Title: PF3D7_0209100, Patatin-like phospholipase, putative, Plasmodium falciparum

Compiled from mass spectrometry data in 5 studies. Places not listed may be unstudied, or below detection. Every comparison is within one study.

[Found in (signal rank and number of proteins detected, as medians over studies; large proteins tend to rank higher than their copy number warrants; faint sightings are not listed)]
• cultured cells; no. 2100 of 3800 (2 studies, 1900 to 2200)
• cultured cells (Plasmodium falciparum with Homo sapiens); no. 1700 of 2500 (1 study)
• gametocytes; no. 2600 of 4300 (1 study)
• asexual blood stage (Plasmodium falciparum with Homo sapiens); no. 3100 of 5900 (1 study)

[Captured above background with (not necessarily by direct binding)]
• streptavidin pull-downs of click-labelled lysates from Plasmodium falciparum W2 blood-stage parasites; Sal alk probe pull-down vs DMSO vehicle: quantified only in Sal alk probe (n=3, technical repeats)